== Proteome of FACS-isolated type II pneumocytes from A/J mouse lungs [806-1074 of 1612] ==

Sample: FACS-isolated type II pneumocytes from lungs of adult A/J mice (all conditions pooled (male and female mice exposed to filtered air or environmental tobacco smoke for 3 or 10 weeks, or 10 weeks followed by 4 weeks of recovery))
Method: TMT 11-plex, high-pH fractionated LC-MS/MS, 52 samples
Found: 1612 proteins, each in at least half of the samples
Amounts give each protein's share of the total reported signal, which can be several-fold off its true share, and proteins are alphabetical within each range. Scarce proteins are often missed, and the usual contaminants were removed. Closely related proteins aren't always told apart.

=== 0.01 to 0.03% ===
Aass (Alpha-aminoadipic semialdehyde synthase, mitochondrial) [Q99K67]; Acad9 (Complex I assembly factor ACAD9, mitochondrial) [Q8JZN5]; Actn1 (Alpha-actinin-1) [Q7TPR4]; Adgrf5 (Adhesion G protein-coupled receptor F5) [G5E8Q8]; Anp32b (Acidic leucine-rich nuclear phosphoprotein 32 family member B) [Q9EST5]; Arhgdia (Rho GDP-dissociation inhibitor 1) [Q99PT1]; Arpc2 (Actin-related protein 2/3 complex subunit 2) [Q9CVB6]; Arpc5 (Actin-related protein 2/3 complex subunit 5) [Q9CPW4]; Arpc5l (Actin-related protein 2/3 complex subunit 5-like protein) [Q9D898]; Asl (Argininosuccinate lyase) [Q91YI0]; Asph (Aspartyl/asparaginyl beta-hydroxylase) [Q8BSY0]; Atp5me (ATP synthase F(0) complex subunit e, mitochondrial) [Q06185]; Atp6v0d1 (V-type proton ATPase subunit d 1) [P51863]; Atxn10 (Ataxin-10) [P28658]; Atxn2l (Ataxin-2-like protein) [Q7TQH0]; Bclaf1 (Bcl-2-associated transcription factor 1) [Q8K019]; Btf3 (Transcription factor BTF3) [Q64152].
Bub3 (Mitotic checkpoint protein BUB3) [Q9WVA3]; C6 (Complement component C6) [E9Q6D8]; Ca8 (Carbonic anhydrase-related protein) [P28651]; Canx (Calnexin) [P35564]; Capns1 (Calpain small subunit 1) [O88456]; Capza2 (F-actin-capping protein subunit alpha-2) [P47754]; Cbr4 (3-oxoacyl-[acyl-carrier-protein] reductase) [Q91VT4]; Cdh1 (Cadherin-1) [P09803]; Cdv3 (Protein CDV3) [Q4VAA2]; Chmp1a (Charged multivesicular body protein 1a) [Q921W0]; Cisd1 (CDGSH iron-sulfur domain-containing protein 1) [Q91WS0]; Clic3 (Chloride intracellular channel protein 3) [Q9D7P7]; Clip1 (CAP-Gly domain-containing linker protein 1) [Q922J3]; Coa3 (Cytochrome c oxidase assembly factor 3 homolog, mitochondrial) [Q9D2R6]; Cpm (Carboxypeptidase M) [Q80V42]; Csde1 (Cold shock domain-containing protein E1) [Q91W50]; Cyp2s1 (Cytochrome P450 2S1) [Q9DBX6].
Dcaf8 (DDB1- and CUL4-associated factor 8) [Q8N7N5]; Dek (Protein DEK) [Q7TNV0]; Dnajb1 (DnaJ homolog subfamily B member 1) [Q9QYJ3]; Dock9 (Dedicator of cytokinesis protein 9) [E9QMR2]; Eea1 (Early endosome antigen 1) [Q8BL66]; Eif2s3x (Eukaryotic translation initiation factor 2 subunit 3, X-linked) [Q9Z0N1]; Eif3l (Eukaryotic translation initiation factor 3 subunit L) [Q8QZY1]; Emb (Embigin) [P21995]; Emc8 (ER membrane protein complex subunit 8) [O70378]; Erap1 (Endoplasmic reticulum aminopeptidase 1) [Q9EQH2]; Erh (Enhancer of rudimentary homolog) [P84089]; FAM120A (Constitutive coactivator of PPAR-gamma-like protein 1) [Q6A0A9]; Fmo2 (Dimethylaniline monooxygenase [N-oxide-forming] 2) [Q8K2I3]; Fmr1 (Fragile X messenger ribonucleoprotein 1) [P35922]; Fus (RNA-binding protein FUS) [P56959]; G3bp2 (Ras GTPase-activating protein-binding protein 2) [P97379]; Gak (Cyclin-G-associated kinase) [Q99KY4].
Git2 (ARF GTPase-activating protein GIT2) [E9PVA6]; Gm21992 (Predicted gene 21992) [F7BGR7]; Gstk1 (Glutathione S-transferase kappa 1) [Q9DCM2]; Gtf2i (General transcription factor II-I) [Q9ESZ8]; Gusb (Beta-glucuronidase) [P12265]; H1-2 (Histone H1.2) [P15864]; Hibadh (3-hydroxyisobutyrate dehydrogenase, mitochondrial) [Q99L13]; Hnmt (Histamine N-methyltransferase) [Q91VF2]; Hnrnpd (Heterogeneous nuclear ribonucleoprotein D0) [Q60668]; Hsd17b11 (Estradiol 17-beta-dehydrogenase 11) [Q9EQ06]; Iars1 (Isoleucine--tRNA ligase, cytoplasmic) [Q8BU30]; Igbp1 (Immunoglobulin-binding protein 1) [Q61249]; Ik (Protein Red) [Q9Z1M8]; Isyna1 (Inositol-3-phosphate synthase 1) [Q9JHU9]; Itga6 (Integrin alpha-6) [Q61739]; Lamb2 (Laminin subunit beta-2) [Q61292]; Mapkapk2 (MAP kinase-activated protein kinase 2) [P49138].
Mif (Macrophage migration inhibitory factor) [P34884]; Mocs1 (Molybdenum cofactor biosynthesis protein 1) [Q5RKZ7]; Mprip (Myosin phosphatase Rho-interacting protein) [P97434]; Mtarc2 (Mitochondrial amidoxime reducing component 2) [Q922Q1]; Mtfr1l (Mitochondrial fission regulator 1-like) [Q9CWE0]; Mtx1 (Metaxin-1) [P47802]; Myh10 (Myosin-10) [Q61879]; Mylk (Myosin light chain kinase, smooth muscle) [Q6PDN3]; Ndufv2 (NADH dehydrogenase [ubiquinone] flavoprotein 2, mitochondrial) [Q9D6J6]; Nit1 (Deaminated glutathione amidase) [Q8VDK1]; Nsf (Vesicle-fusing ATPase) [P46460]; Nudt21 (Cleavage and polyadenylation specificity factor subunit 5) [Q9CQF3]; Nup93 (Nuclear pore complex protein Nup93) [Q8BJ71]; Nup98 (Nuclear pore complex protein Nup98-Nup96) [Q6PFD9]; Ociad2 (OCIA domain-containing protein 2) [Q9D8W7]; Os9 (Protein OS-9) [Q8K2C7]; Pbld2 (Phenazine biosynthesis-like domain-containing protein 2) [Q9CXN7].
Pcnp (PEST proteolytic signal-containing nuclear protein) [Q6P8I4]; Pdap1 (28 kDa heat- and acid-stable phosphoprotein) [Q3UHX2]; Pfdn2 (Prefoldin subunit 2) [O70591]; Plxnb2 (Plexin-B2) [B2RXS4]; Pmpcb (Mitochondrial-processing peptidase subunit beta) [Q9CXT8]; Pnn (Pinin) [O35691]; Poglut3 (Protein O-glucosyltransferase 3) [G5E897]; Pon3 (Serum paraoxonase/lactonase 3) [Q62087]; Ppm1b (Protein phosphatase 1B) [P36993]; Pqbp1 (Polyglutamine-binding protein 1) [Q91VJ5]; Prpf40a (Pre-mRNA-processing factor 40 homolog A) [Q9R1C7]; Psma2 (Proteasome subunit alpha type-2) [P49722]; Psmb1 (Proteasome subunit beta type-1) [O09061]; Psmb10 (Proteasome subunit beta type-10) [O35955]; Psmb2 (Proteasome subunit beta type-2) [Q9R1P3]; Psmc1 (26S proteasome regulatory subunit 4) [P62192]; Psmc5 (26S proteasome regulatory subunit 8) [P62196].
Psmd11 (26S proteasome non-ATPase regulatory subunit 11) [Q8BG32]; Psmd2 (26S proteasome non-ATPase regulatory subunit 2) [Q8VDM4]; Psmd9 (26S proteasome non-ATPase regulatory subunit 9) [Q9CR00]; Pspc1 (Paraspeckle component 1) [Q8R326]; Qars1 (Glutamine--tRNA ligase) [Q8BML9]; Rab3gap2 (Rab3 GTPase-activating protein non-catalytic subunit) [Q8BMG7]; Rbm25 (RNA-binding protein 25) [B2RY56]; Rmdn2 (Regulator of microtubule dynamics protein 2) [Q8BSE0]; Rnaset2b/Rnaset2a (Ribonuclease T2-B) [C0HKG6]; Rpl18a (Large ribosomal subunit protein eL20) [P62717]; Rpl22 (Large ribosomal subunit protein eL22) [P67984]; Rps14 (Small ribosomal subunit protein uS11) [P62264]; Rps23 (Small ribosomal subunit protein uS12) [P62267]; Rps6 (Small ribosomal subunit protein eS6) [P62754]; Rps6ka1 (Ribosomal protein S6 kinase alpha-1) [P18653]; Rtcb (RNA-splicing ligase RtcB homolog) [Q99LF4]; Samhd1 (Deoxynucleoside triphosphate triphosphohydrolase SAMHD1) [Q60710].
Samm50 (Sorting and assembly machinery component 50 homolog) [Q8BGH2]; Scarb2 (Lysosome membrane protein 2) [O35114]; Sec14l2 (SEC14-like protein 2) [Q99J08]; Sec23b (Protein transport protein Sec23B) [Q9D662]; Sf3a3 (Splicing factor 3A subunit 3) [Q9D554]; Shtn1 (Shootin-1) [Q8K2Q9]; Skic8 (Superkiller complex protein 8) [Q9ERF3]; Skp1 (S-phase kinase-associated protein 1) [Q9WTX5]; Slc25a12 (Electrogenic aspartate/glutamate antiporter SLC25A12, mitochondrial) [Q8BH59]; Slc34a2 (Sodium-dependent phosphate transport protein 2B) [Q9DBP0]; Smu1 (WD40 repeat-containing protein SMU1) [Q3UKJ7]; Snw1 (SNW domain-containing protein 1) [Q9CSN1]; Snx12 (Sorting nexin-12) [O70493]; Snx5 (Sorting nexin-5) [Q9D8U8]; Son (Protein SON) [Q9QX47]; Sorbs3 (Vinexin) [Q9R1Z8]; Srp68 (Signal recognition particle subunit SRP68) [Q8BMA6].
Stag2 (Cohesin subunit SA-2) [O35638]; Tgm2 (Protein-glutamine gamma-glutamyltransferase 2) [P21981]; Tha1 (L-threonine aldolase) [Q6XPS7]; Thrap3 (Thyroid hormone receptor-associated protein 3) [Q569Z6]; Tial1 (Nucleolysin TIAR) [P70318]; Tnpo1 (Transportin-1) [Q8BFY9]; Tns1 (Tensin-1) [E9Q0S6]; Tubg2/Tubg1 (Tubulin gamma-2 chain) [Q8VCK3]; Ube2m (NEDD8-conjugating enzyme Ubc12) [P61082]; Uchl5 (Ubiquitin carboxyl-terminal hydrolase isozyme L5) [Q9WUP7]; Ufd1 (Ubiquitin recognition factor in ER-associated degradation protein 1) [P70362]; Uso1 (General vesicular transport factor p115) [Q9Z1Z0]; Wdr13 (WD repeat-containing protein 13) [Q91V09]; Xpo1 (Exportin-1) [Q6P5F9]; Yars1 (Tyrosine--tRNA ligase, cytoplasmic) [Q91WQ3]; Zfp185 (Zinc finger protein 185) [A2BI37].

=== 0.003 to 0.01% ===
Aarsd1 (Alanyl-tRNA editing protein Aarsd1) [Q3THG9]; Acad11 (Acyl-CoA dehydrogenase family member 11) [Q80XL6]; Acot13 (Acyl-coenzyme A thioesterase 13) [Q9CQR4]; Ak4 (Adenylate kinase 4, mitochondrial) [Q9WUR9]; Akr1c14 (3-alpha-hydroxysteroid dehydrogenase type 1) [Q91WT7]; Aldoc (Fructose-bisphosphate aldolase C) [P05063]; Amdhd2 (N-acetylglucosamine-6-phosphate deacetylase) [Q8JZV7]; Ap1g1 (AP-1 complex subunit gamma-1) [P22892]; Atox1 (Copper transport protein ATOX1) [O08997]; Atp6v1c2 (V-type proton ATPase subunit C 2) [Q99L60]; Atp6v1d (V-type proton ATPase subunit D) [P57746]; Capzb (F-actin-capping protein subunit beta) [A2AMW0]; Cavin3 (Caveolae-associated protein 3) [Q91VJ2]; Cbr3 (Carbonyl reductase [NADPH] 3) [Q8K354]; Cd74 (H-2 class II histocompatibility antigen gamma chain) [P04441]; Cdk4 (Cyclin-dependent kinase 4) [P30285].
Chd4 (Chromodomain-helicase-DNA-binding protein 4) [Q6PDQ2]; Copg1 (Coatomer subunit gamma-1) [Q9QZE5]; Coq10a (Coenzyme Q10A) [A0A1W2P7G5]; Cotl1 (Coactosin-like protein) [Q9CQI6]; Cpox (Oxygen-dependent coproporphyrinogen-III oxidase, mitochondrial) [P36552]; Cse1l (Exportin-2) [Q9ERK4]; Ctbp1 (C-terminal-binding protein 1) [O88712]; Dazap1 (DAZ-associated protein 1) [Q9JII5]; Dctn1 (Dynactin subunit 1) [O08788]; Dnase2 (Deoxyribonuclease-2-alpha) [P56542]; Efl1 (Elongation factor-like GTPase 1) [Q8C0D5]; Eif3f (Eukaryotic translation initiation factor 3 subunit F) [Q9DCH4]; Fbl (rRNA 2'-O-methyltransferase fibrillarin) [P35550]; Gcdh (Glutaryl-CoA dehydrogenase, mitochondrial) [Q60759]; Gde1 (Glycerophosphodiester phosphodiesterase 1) [Q9JL56]; Gfer (FAD-linked sulfhydryl oxidase ALR) [P56213].
Gk (Glycerol kinase) [Q64516]; Glul (Glutamine synthetase) [P15105]; Gm20441 (Predicted gene 20441) [G3UYJ7]; Gmfb (Glia maturation factor beta) [Q9CQI3]; Gnb2 (Guanine nucleotide-binding protein G(I)/G(S)/G(T) subunit beta-2) [P62880]; Golga3 (Golgin subfamily A member 3) [P55937]; Gps1 (COP9 signalosome complex subunit 1) [Q99LD4]; Gspt1/Gspt2 (Eukaryotic peptide chain release factor GTP-binding subunit ERF3A) [Q8R050]; Hdgf (Hepatoma-derived growth factor) [P51859]; Hdhd3 (Haloacid dehalogenase-like hydrolase domain-containing protein 3) [Q9CYW4]; Hnrnpa1 (Heterogeneous nuclear ribonucleoprotein A1) [P49312]; Hnrnpab (Heterogeneous nuclear ribonucleoprotein A/B) [Q99020]; Hnrnpul1 (Heterogeneous nuclear ribonucleoprotein U-like protein 1) [Q8VDM6]; Htt (Huntingtin) [P42859]; Icam1 (Intercellular adhesion molecule 1) [P13597]; Itpa (Inosine triphosphate pyrophosphatase) [Q9D892].
Lgals3 (Galectin-3) [P16110]; Lrrc47 (Leucine-rich repeat-containing protein 47) [Q505F5]; Lsm7 (U6 snRNA-associated Sm-like protein LSm7) [Q9CQQ8]; Lyrm4 (LYR motif-containing protein 4) [Q8K215]; Mat2a (S-adenosylmethionine synthase isoform type-2) [Q3THS6]; Mdm1 (Nuclear protein MDM1) [Q9D067]; Mfap1b/Mfap1a (Microfibrillar-associated protein 1B) [C0HKD9]; Mthfs (5-formyltetrahydrofolate cyclo-ligase) [Q9D110]; Myof (Myoferlin) [Q69ZN7]; Nckap1 (Nck-associated protein 1) [P28660]; Ndufb10 (NADH dehydrogenase [ubiquinone] 1 beta subcomplex subunit 10) [Q9DCS9]; Nebl (LIM zinc-binding domain-containing Nebulette) [Q9DC07]; Nfib (Nuclear factor 1 B-type) [P97863]; Npepl1 (Probable aminopeptidase NPEPL1) [Q6NSR8]; Nptn (Neuroplastin) [P97300]; Numa1 (Nuclear mitotic apparatus protein 1) [E9Q7G0].
Ociad1 (OCIA domain-containing protein 1) [Q9CRD0]; Osbpl9 (Oxysterol-binding protein-related protein 9) [A2A8Z1]; Pcyt2 (Ethanolamine-phosphate cytidylyltransferase) [Q922E4]; Pdcd10 (Programmed cell death protein 10) [Q8VE70]; Pdxk (Pyridoxal kinase) [Q8K183]; Pepd (Xaa-Pro dipeptidase) [Q11136]; Pfdn1 (Prefoldin subunit 1) [Q9CWM4]; Pgs1 (CDP-diacylglycerol--glycerol-3-phosphate 3-phosphatidyltransferase, mitochondrial) [Q8BHF7]; Pitpna (Phosphatidylinositol transfer protein alpha isoform) [P53810]; Plcb3 (1-phosphatidylinositol 4,5-bisphosphate phosphodiesterase beta-3) [P51432]; Ppa1 (Inorganic pyrophosphatase) [Q9D819]; Ppox (Protoporphyrinogen oxidase) [P51175]; Prkar2a (cAMP-dependent protein kinase type II-alpha regulatory subunit) [P12367]; Psmc2 (26S proteasome regulatory subunit 7) [P46471]; Psmd8 (26S proteasome non-ATPase regulatory subunit 8) [Q9CX56]; Puf60 (Poly(U)-binding-splicing factor PUF60) [Q3UEB3].
Rassf2 (Ras association domain-containing protein 2) [Q8BMS9]; Rela (Transcription factor p65) [Q04207]; Rmdn1 (Regulator of microtubule dynamics protein 1) [Q9DCV4]; Rpl26 (Large ribosomal subunit protein uL24) [P61255]; Rpl32 (Large ribosomal subunit protein eL32) [P62911]; Rpl34 (Large ribosomal subunit protein eL34) [Q9D1R9]; Rps20 (Small ribosomal subunit protein uS10) [P60867]; Rps8 (Small ribosomal subunit protein eS8) [P62242]; Rragb/Rraga (Ras-related GTP-binding protein B) [Q6NTA4]; Sec23ip (SEC23-interacting protein) [Q6NZC7]; Sf3a1 (Splicing factor 3A subunit 1) [Q8K4Z5]; Snrpa (U1 small nuclear ribonucleoprotein A) [Q62189]; Sorl1 (Sortilin-related receptor) [O88307]; Sort1 (Sortilin) [Q6PHU5]; Spata18 (Mitochondria-eating protein) [Q0P557]; Stip1 (Stress-induced-phosphoprotein 1) [Q60864].
Stk3 (Serine/threonine-protein kinase 3) [Q9JI10]; Strn (Striatin) [O55106]; Stub1 (E3 ubiquitin-protein ligase CHIP) [Q9WUD1]; Stxbp2 (Syntaxin-binding protein 2) [Q64324]; Tbca (Tubulin-specific chaperone A) [P48428]; Tcea1 (Transcription elongation factor A protein 1) [P10711]; Tcof1 (Treacle protein) [O08784]; Tekt4 (Tektin-4) [Q149S1]; Tfam (Transcription factor A, mitochondrial) [P40630]; Timm13 (Mitochondrial import inner membrane translocase subunit Tim13) [P62075]; Tmed5 (Transmembrane emp24 domain-containing protein 5) [Q9CXE7]; Tollip (Toll-interacting protein) [Q9QZ06]; Tpp1 (Tripeptidyl-peptidase 1) [O89023]; Txn (Thioredoxin) [P10639]; U2surp (U2 snRNP-associated SURP motif-containing protein) [Q6NV83]; Usp5 (Ubiquitin carboxyl-terminal hydrolase 5) [P56399].
Vbp1 (Prefoldin subunit 3) [P61759]; Wdr91 (WD repeat-containing protein 91) [Q7TMQ7]; Wnk1 (Serine/threonine-protein kinase WNK1) [P83741]; Xpnpep1 (Xaa-Pro aminopeptidase 1) [Q6P1B1]; Ythdf2 (YTH domain-containing family protein 2) [Q91YT7].